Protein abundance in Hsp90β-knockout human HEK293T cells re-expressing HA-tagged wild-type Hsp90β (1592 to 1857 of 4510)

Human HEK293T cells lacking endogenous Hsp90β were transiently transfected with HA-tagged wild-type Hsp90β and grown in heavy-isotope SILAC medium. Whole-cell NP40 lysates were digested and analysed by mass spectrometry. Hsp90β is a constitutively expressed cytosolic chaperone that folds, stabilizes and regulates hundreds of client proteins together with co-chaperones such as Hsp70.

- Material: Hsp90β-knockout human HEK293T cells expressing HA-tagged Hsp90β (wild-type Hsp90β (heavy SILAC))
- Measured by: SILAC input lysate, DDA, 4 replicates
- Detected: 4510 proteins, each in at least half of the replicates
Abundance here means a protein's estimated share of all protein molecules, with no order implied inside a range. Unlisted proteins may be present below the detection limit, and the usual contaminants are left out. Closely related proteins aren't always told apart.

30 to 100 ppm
{"gene": "ABCD3", "description": "ATP-binding cassette sub-family D member 3"}
{"gene": "ABCF2", "description": "ATP-binding cassette sub-family F member 2"}
{"gene": "ABI1", "description": "Abl interactor 1"}
{"gene": "ACAD9", "description": "Complex I assembly factor ACAD9, mitochondrial"}
{"gene": "ACO1", "description": "Cytoplasmic aconitate hydratase"}
{"gene": "ACTR10", "description": "Actin-related protein 10"}
{"gene": "ADCY9", "description": "Adenylate cyclase type 9"}
{"gene": "AFDN", "description": "Afadin"}
{"gene": "AGFG1", "description": "Arf-GAP domain and FG repeat-containing protein 1"}
{"gene": "AKAP8L", "description": "A-kinase anchor protein 8-like"}
{"gene": "ALCAM", "description": "CD166 antigen"}
{"gene": "ANXA1", "description": "Annexin A1"}
{"gene": "AP3D1", "description": "AP-3 complex subunit delta-1"}
{"gene": "AP3S1", "description": "AP-3 complex subunit sigma-1"}
{"gene": "ARG2", "description": "Arginase-2, mitochondrial"}
{"gene": "ARHGAP1", "description": "Rho GTPase-activating protein 1"}
{"gene": "ARMC1", "description": "Armadillo repeat-containing protein 1"}
{"gene": "ASDURF", "description": "ASNSD1 upstream open reading frame protein"}
{"gene": "ATP6AP2", "description": "Renin receptor"}
{"gene": "ATXN2L", "description": "Ataxin-2-like protein"}
{"gene": "BDH2", "description": "Dehydrogenase/reductase SDR family member 6"}
{"gene": "BOLA1", "description": "BolA-like protein 1"}
{"gene": "BZW2", "description": "eIF5-mimic protein 1"}
{"gene": "C11orf98", "description": "Uncharacterized protein C11orf98"}
{"gene": "C6orf120", "description": "UPF0669 protein C6orf120"}
{"gene": "CAB39", "description": "Calcium-binding protein 39"}
{"gene": "CADM1", "description": "Cell adhesion molecule 1"}
{"gene": "CAMK1", "description": "Calcium/calmodulin-dependent protein kinase type 1"}
{"gene": "CAP2", "description": "Adenylyl cyclase-associated protein 2"}
{"gene": "CAPN1", "description": "Calpain-1 catalytic subunit"}
{"gene": "CAPN2", "description": "Calpain-2 catalytic subunit"}
{"gene": "CARS1", "description": "Cysteine--tRNA ligase, cytoplasmic"}
{"gene": "CASP3", "description": "Caspase-3"}
{"gene": "CASP7", "description": "Caspase-7"}
{"gene": "CATSPERD", "description": "Cation channel sperm-associated auxiliary subunit delta"}
{"gene": "CCDC50", "description": "Coiled-coil domain-containing protein 50"}
{"gene": "CCDC6", "description": "Coiled-coil domain-containing protein 6"}
{"gene": "CD2AP", "description": "CD2-associated protein"}
{"gene": "CDC5L", "description": "Cell division cycle 5-like protein"}
{"gene": "CDIPT", "description": "CDP-diacylglycerol--inositol 3-phosphatidyltransferase"}
{"gene": "CFAP298", "description": "Cilia- and flagella-associated protein 298"}
{"gene": "CHCHD3", "description": "MICOS complex subunit MIC19"}
{"gene": "CHLSN", "description": "Protein cholesin"}
{"gene": "CHMP1A", "description": "Charged multivesicular body protein 1a"}
{"gene": "CLPX", "description": "ATP-dependent clpX-like chaperone, mitochondrial"}
{"gene": "CLUH", "description": "Clustered mitochondria protein homolog"}
{"gene": "COASY", "description": "Bifunctional coenzyme A synthase"}
{"gene": "COLGALT1", "description": "Procollagen galactosyltransferase 1"}
{"gene": "COMMD1", "description": "COMM domain-containing protein 1"}
{"gene": "COMMD10", "description": "COMM domain-containing protein 10"}
{"gene": "CORO1B", "description": "Coronin-1B"}
{"gene": "CORO7", "description": "Coronin-7"}
{"gene": "CRTAP", "description": "Cartilage-associated protein"}
{"gene": "CSK", "description": "Tyrosine-protein kinase CSK"}
{"gene": "CTSB", "description": "Cathepsin B"}
{"gene": "CTSC", "description": "Dipeptidyl peptidase 1"}
{"gene": "CTSL", "description": "Procathepsin L"}
{"gene": "CUL4B", "description": "Cullin-4B"}
{"gene": "DCAF7", "description": "DDB1- and CUL4-associated factor 7"}
{"gene": "DCTN4", "description": "Dynactin subunit 4"}
{"gene": "DNAJB6", "description": "DnaJ homolog subfamily B member 6"}
{"gene": "DNASE2", "description": "Deoxyribonuclease-2-alpha"}
{"gene": "DOHH", "description": "Deoxyhypusine hydroxylase"}
{"gene": "DPM2", "description": "Dolichol phosphate-mannose biosynthesis regulatory protein"}
{"gene": "DPYSL4", "description": "Dihydropyrimidinase-related protein 4"}
{"gene": "DRC7", "description": "Dynein regulatory complex subunit 7"}
{"gene": "DTD1", "description": "D-aminoacyl-tRNA deacylase 1"}
{"gene": "EDC3", "description": "Enhancer of mRNA-decapping protein 3"}
{"gene": "EIF2B1", "description": "Translation initiation factor eIF2B subunit alpha"}
{"gene": "ELAVL1", "description": "ELAV-like protein 1"}
{"gene": "ELOVL5", "description": "Very long chain fatty acid elongase 5"}
{"gene": "EPS15L1", "description": "Epidermal growth factor receptor substrate 15-like 1"}
{"gene": "ERGIC3", "description": "Endoplasmic reticulum-Golgi intermediate compartment protein 3"}
{"gene": "FAF1", "description": "FAS-associated factor 1"}
{"gene": "FAM3C", "description": "Protein FAM3C"}
{"gene": "FKBP8", "description": "Peptidyl-prolyl cis-trans isomerase FKBP8"}
{"gene": "FLYWCH2", "description": "FLYWCH family member 2"}
{"gene": "FNTA", "description": "Protein farnesyltransferase/geranylgeranyltransferase type-1 subunit alpha"}
{"gene": "FSCN1", "description": "Fascin"}
{"gene": "GADD45GIP1", "description": "Large ribosomal subunit protein mL64"}
{"gene": "GALNT2", "description": "Polypeptide N-acetylgalactosaminyltransferase 2"}
{"gene": "GATD1", "description": "Glutamine amidotransferase-like class 1 domain-containing protein 1"}
{"gene": "GEMIN6", "description": "Gem-associated protein 6"}
{"gene": "GEMIN7", "description": "Gem-associated protein 7"}
{"gene": "GID8", "description": "Glucose-induced degradation protein 8 homolog"}
{"gene": "GIPC1", "description": "PDZ domain-containing protein GIPC1"}
{"gene": "GMNN", "description": "Geminin"}
{"gene": "GMPPB", "description": "Mannose-1-phosphate guanylyltransferase catalytic subunit beta"}
{"gene": "GNL1", "description": "Guanine nucleotide-binding protein-like 1"}
{"gene": "GPKOW", "description": "G-patch domain and KOW motifs-containing protein"}
{"gene": "GPS1", "description": "COP9 signalosome complex subunit 1"}
{"gene": "GRINA", "description": "Protein lifeguard 1"}
{"gene": "GRWD1", "description": "Glutamate-rich WD repeat-containing protein 1"}
{"gene": "GSPT2", "description": "Eukaryotic peptide chain release factor GTP-binding subunit ERF3B"}
{"gene": "GTF2A1", "description": "Transcription initiation factor IIA subunit 1"}
{"gene": "GTF2F2", "description": "General transcription factor IIF subunit 2"}
{"gene": "HAX1", "description": "HCLS1-associated protein X-1"}
{"gene": "HCFC1", "description": "Host cell factor 1"}
{"gene": "HDHD2", "description": "Haloacid dehalogenase-like hydrolase domain-containing protein 2"}
{"gene": "HEXIM1", "description": "Protein HEXIM1"}
{"gene": "HGS", "description": "Hepatocyte growth factor-regulated tyrosine kinase substrate"}
{"gene": "HNRNPH3", "description": "Heterogeneous nuclear ribonucleoprotein H3"}
{"gene": "HSPA14", "description": "Heat shock 70 kDa protein 14"}
{"gene": "HTATSF1", "description": "17S U2 SnRNP complex component HTATSF1"}
{"gene": "HUWE1", "description": "E3 ubiquitin-protein ligase HUWE1"}
{"gene": "ILKAP", "description": "Integrin-linked kinase-associated serine/threonine phosphatase 2C"}
{"gene": "IMPDH1", "description": "Inosine-5'-monophosphate dehydrogenase 1"}
{"gene": "IRF2BP2", "description": "Interferon regulatory factor 2-binding protein 2"}
{"gene": "JUP", "description": "Junction plakoglobin"}
{"gene": "KIF11", "description": "Kinesin-like protein KIF11"}
{"gene": "KPNA3", "description": "Importin subunit alpha-4"}
{"gene": "LAMP1", "description": "Lysosome-associated membrane glycoprotein 1"}
{"gene": "LIPA", "description": "Lysosomal acid lipase/cholesteryl ester hydrolase"}
{"gene": "LLPH", "description": "Protein LLP homolog"}
{"gene": "LRRFIP1", "description": "Leucine-rich repeat flightless-interacting protein 1"}
{"gene": "LSM12", "description": "Protein LSM12"}
{"gene": "LSM2", "description": "U6 snRNA-associated Sm-like protein LSm2"}
{"gene": "LZTFL1", "description": "Leucine zipper transcription factor-like protein 1"}
{"gene": "M6PR", "description": "Cation-dependent mannose-6-phosphate receptor"}
{"gene": "MAGOH/MAGOHB", "description": "Protein mago nashi homolog"}
{"gene": "MAVS", "description": "Mitochondrial antiviral-signaling protein"}
{"gene": "MEMO1", "description": "Protein MEMO1"}
{"gene": "METAP1", "description": "Methionine aminopeptidase 1"}
{"gene": "MKRN2", "description": "E3 ubiquitin-protein ligase makorin-2"}
{"gene": "MMUT", "description": "Methylmalonyl-CoA mutase, mitochondrial"}
{"gene": "MOGS", "description": "Mannosyl-oligosaccharide glucosidase"}
{"gene": "MRE11", "description": "Double-strand break repair protein MRE11"}
{"gene": "MRPL1", "description": "Large ribosomal subunit protein uL1m"}
{"gene": "MRPL11", "description": "Large ribosomal subunit protein uL11m"}
{"gene": "MRPL17", "description": "Large ribosomal subunit protein bL17m"}
{"gene": "MRPL19", "description": "Large ribosomal subunit protein bL19m"}
{"gene": "MRPL23", "description": "Large ribosomal subunit protein uL23m"}
{"gene": "MRPL24", "description": "Large ribosomal subunit protein uL24m"}
{"gene": "MRPL27", "description": "Large ribosomal subunit protein bL27m"}
{"gene": "MRPL37", "description": "Large ribosomal subunit protein mL37"}
{"gene": "MRPL38", "description": "Large ribosomal subunit protein mL38"}
{"gene": "MRPL4", "description": "Large ribosomal subunit protein uL4m"}
{"gene": "MRPL47", "description": "Large ribosomal subunit protein uL29m"}
{"gene": "MRPS12", "description": "Small ribosomal subunit protein uS12m"}
{"gene": "MRPS2", "description": "Small ribosomal subunit protein uS2m"}
{"gene": "MRPS27", "description": "Small ribosomal subunit protein mS27"}
{"gene": "MRPS33", "description": "Small ribosomal subunit protein mS33"}
{"gene": "MRPS9", "description": "Small ribosomal subunit protein uS9m"}
{"gene": "MSH2", "description": "DNA mismatch repair protein Msh2"}
{"gene": "MTX1", "description": "Metaxin-1"}
{"gene": "MYBBP1A", "description": "Myb-binding protein 1A"}
{"gene": "NAE1", "description": "NEDD8-activating enzyme E1 regulatory subunit"}
{"gene": "NAF1", "description": "H/ACA ribonucleoprotein complex non-core subunit NAF1"}
{"gene": "NAGK", "description": "N-acetyl-D-glucosamine kinase"}
{"gene": "NCLN", "description": "BOS complex subunit NCLN"}
{"gene": "NDUFA6", "description": "NADH dehydrogenase [ubiquinone] 1 alpha subcomplex subunit 6"}
{"gene": "NDUFA9", "description": "NADH dehydrogenase [ubiquinone] 1 alpha subcomplex subunit 9, mitochondrial"}
{"gene": "NDUFB4", "description": "NADH dehydrogenase [ubiquinone] 1 beta subcomplex subunit 4"}
{"gene": "NDUFB5", "description": "NADH dehydrogenase [ubiquinone] 1 beta subcomplex subunit 5, mitochondrial"}
{"gene": "NDUFB7", "description": "NADH dehydrogenase [ubiquinone] 1 beta subcomplex subunit 7"}
{"gene": "NPLOC4", "description": "Nuclear protein localization protein 4 homolog"}
{"gene": "NRBP1", "description": "Nuclear receptor-binding protein"}
{"gene": "NUDT2", "description": "Bis(5'-nucleosyl)-tetraphosphatase [asymmetrical]"}
{"gene": "OPA1", "description": "Dynamin-like GTPase OPA1, mitochondrial"}
{"gene": "PAK1", "description": "Serine/threonine-protein kinase PAK 1"}
{"gene": "PALS2", "description": "Protein PALS2"}
{"gene": "PDCL3", "description": "Phosducin-like protein 3"}
{"gene": "PEF1", "description": "Peflin"}
{"gene": "PEX14", "description": "Peroxisomal membrane protein PEX14"}
{"gene": "PEX19", "description": "Peroxisomal biogenesis factor 19"}
{"gene": "PFKL", "description": "ATP-dependent 6-phosphofructokinase, liver type"}
{"gene": "PFKM", "description": "ATP-dependent 6-phosphofructokinase, muscle type"}
{"gene": "PHF5A", "description": "PHD finger-like domain-containing protein 5A"}
{"gene": "PICALM", "description": "Phosphatidylinositol-binding clathrin assembly protein"}
{"gene": "PIH1D1", "description": "PIH1 domain-containing protein 1"}
{"gene": "PIP4K2C", "description": "Phosphatidylinositol 5-phosphate 4-kinase type-2 gamma"}
{"gene": "PITPNA", "description": "Phosphatidylinositol transfer protein alpha isoform"}
{"gene": "PLOD2", "description": "Procollagen-lysine,2-oxoglutarate 5-dioxygenase 2"}
{"gene": "PLS1", "description": "Plastin-1"}
{"gene": "POFUT1", "description": "GDP-fucose protein O-fucosyltransferase 1"}
{"gene": "POGLUT3", "description": "Protein O-glucosyltransferase 3"}
{"gene": "POLA2", "description": "DNA polymerase alpha subunit B"}
{"gene": "POLE3", "description": "DNA polymerase epsilon subunit 3"}
{"gene": "POLR1D", "description": "DNA-directed RNA polymerases I and III subunit RPAC2"}
{"gene": "PPIE", "description": "Peptidyl-prolyl cis-trans isomerase E"}
{"gene": "PPP1R8", "description": "Nuclear inhibitor of protein phosphatase 1"}
{"gene": "PPP2R1B", "description": "Serine/threonine-protein phosphatase 2A 65 kDa regulatory subunit A beta isoform"}
{"gene": "PPP4C", "description": "Serine/threonine-protein phosphatase 4 catalytic subunit"}
{"gene": "PPP6C", "description": "Serine/threonine-protein phosphatase 6 catalytic subunit"}
{"gene": "PPP6R3", "description": "Serine/threonine-protein phosphatase 6 regulatory subunit 3"}
{"gene": "PREP", "description": "Prolyl endopeptidase"}
{"gene": "PRKACA", "description": "cAMP-dependent protein kinase catalytic subunit alpha"}
{"gene": "PRRC2C", "description": "Protein PRRC2C"}
{"gene": "PRXL2A", "description": "Peroxiredoxin-like 2A"}
{"gene": "PTCD3", "description": "Small ribosomal subunit protein mS39"}
{"gene": "PTER", "description": "N-acetyltaurine hydrolase"}
{"gene": "QRICH1", "description": "Transcriptional regulator QRICH1"}
{"gene": "RAB18", "description": "Ras-related protein Rab-18"}
{"gene": "RAB35", "description": "Ras-related protein Rab-35"}
{"gene": "RAB5A", "description": "Ras-related protein Rab-5A"}
{"gene": "RAB6A", "description": "Ras-related protein Rab-6A"}
{"gene": "RALB", "description": "Ras-related protein Ral-B"}
{"gene": "RBM14", "description": "RNA-binding protein 14"}
{"gene": "RBM39", "description": "RNA-binding protein 39"}
{"gene": "RBMX/RBMXL1", "description": "RNA-binding motif protein, X chromosome"}
{"gene": "RCC1", "description": "Regulator of chromosome condensation"}
{"gene": "RDH11", "description": "Retinol dehydrogenase 11"}
{"gene": "RFC5", "description": "Replication factor C subunit 5"}
{"gene": "RHOG", "description": "Rho-related GTP-binding protein RhoG"}
{"gene": "RIMOC1", "description": "RAB7A-interacting MON1-CCZ1 complex subunit 1"}
{"gene": "RNASEH2B", "description": "Ribonuclease H2 subunit B"}
{"gene": "RNASEH2C", "description": "Ribonuclease H2 subunit C"}
{"gene": "RNASET2", "description": "Ribonuclease T2"}
{"gene": "RNF181", "description": "E3 ubiquitin-protein ligase RNF181"}
{"gene": "RNF20", "description": "E3 ubiquitin-protein ligase BRE1A"}
{"gene": "RNF40", "description": "E3 ubiquitin-protein ligase BRE1B"}
{"gene": "RPP30", "description": "Ribonuclease P protein subunit p30"}
{"gene": "RPS6KA3", "description": "Ribosomal protein S6 kinase alpha-3"}
{"gene": "RRM1", "description": "Ribonucleoside-diphosphate reductase large subunit"}
{"gene": "RTN3", "description": "Reticulon-3"}
{"gene": "SBDS", "description": "Ribosome maturation protein SBDS"}
{"gene": "SCO2", "description": "Protein SCO2 homolog, mitochondrial"}
{"gene": "SELENBP1", "description": "Methanethiol oxidase"}
{"gene": "SELENOK", "description": "Selenoprotein K"}
{"gene": "SEPHS2", "description": "Selenide, water dikinase 2"}
{"gene": "SEPTIN8", "description": "Septin-8"}
{"gene": "SETD7", "description": "Histone-lysine N-methyltransferase SETD7"}
{"gene": "SFPQ", "description": "Splicing factor, proline- and glutamine-rich"}
{"gene": "SHPK", "description": "Sedoheptulokinase"}
{"gene": "SNCB", "description": "Beta-synuclein"}
{"gene": "SNRNP70", "description": "U1 small nuclear ribonucleoprotein 70 kDa"}
{"gene": "SPART", "description": "Spartin"}
{"gene": "SPC25", "description": "Kinetochore protein Spc25"}
{"gene": "SPCS3", "description": "Signal peptidase complex subunit 3"}
{"gene": "SRA1", "description": "Steroid receptor RNA activator 1"}
{"gene": "SRP72", "description": "Signal recognition particle subunit SRP72"}
{"gene": "SRRT", "description": "Serrate RNA effector molecule homolog"}
{"gene": "SRXN1", "description": "Sulfiredoxin-1"}
{"gene": "STX4", "description": "Syntaxin-4"}
{"gene": "SUPT4H1", "description": "Transcription elongation factor SPT4"}
{"gene": "THUMPD1", "description": "THUMP domain-containing protein 1"}
{"gene": "TIAL1", "description": "Nucleolysin TIAR"}
{"gene": "TLE4", "description": "Transducin-like enhancer protein 4"}
{"gene": "TMED4", "description": "Transmembrane emp24 domain-containing protein 4"}
{"gene": "TMSB15B/TMSB15A", "description": "Thymosin beta-15B"}
{"gene": "TMX2", "description": "Thioredoxin-related transmembrane protein 2"}
{"gene": "TOMM40", "description": "Mitochondrial import receptor subunit TOM40 homolog"}
{"gene": "TOR1AIP2", "description": "Torsin-1A-interacting protein 2"}
{"gene": "TPRKB", "description": "EKC/KEOPS complex subunit TPRKB"}
{"gene": "TRAPPC2B/TRAPPC2", "description": "Trafficking protein particle complex subunit 2B"}
{"gene": "TRIP13", "description": "Pachytene checkpoint protein 2 homolog"}
{"gene": "TRIP6", "description": "Thyroid receptor-interacting protein 6"}
{"gene": "TRIR", "description": "Telomerase RNA component interacting RNase"}
{"gene": "TTC9C", "description": "Tetratricopeptide repeat protein 9C"}
{"gene": "TUBB2A", "description": "Tubulin beta-2A chain"}
{"gene": "TWF1", "description": "Twinfilin-1"}
{"gene": "TXLNA", "description": "Alpha-taxilin"}
{"gene": "UAP1", "description": "UDP-N-acetylhexosamine pyrophosphorylase"}
{"gene": "UBA3", "description": "NEDD8-activating enzyme E1 catalytic subunit"}
{"gene": "VPS25", "description": "Vacuolar protein-sorting-associated protein 25"}
{"gene": "XPO5", "description": "Exportin-5"}
{"gene": "XPOT", "description": "Exportin-T"}
{"gene": "YAP1", "description": "Transcriptional coactivator YAP1"}
{"gene": "YARS2", "description": "Tyrosine--tRNA ligase, mitochondrial"}
{"gene": "YIF1B", "description": "Protein YIF1B"}
{"gene": "YTHDF3", "description": "YTH domain-containing family protein 3"}
{"gene": "ZC3HAV1L", "description": "Zinc finger CCCH-type antiviral protein 1-like"}
{"gene": "ZNF207", "description": "BUB3-interacting and GLEBS motif-containing protein ZNF207"}
{"gene": "ZNF503", "description": "Zinc finger protein 503"}
{"gene": "ZPR1", "description": "Zinc finger protein ZPR1"}
{"gene": "ZRANB2", "description": "Zinc finger Ran-binding domain-containing protein 2"}